Cystatin S like 1 (Cyssl1), Rattus norvegicus [G3V9M0]

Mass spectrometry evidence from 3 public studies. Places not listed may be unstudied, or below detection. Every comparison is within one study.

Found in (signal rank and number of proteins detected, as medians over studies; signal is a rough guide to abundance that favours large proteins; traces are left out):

prostate: #58 of 3900 (1 study)
urine: #110 of 1900 (1 study)
saliva: #90 of 360 (1 study)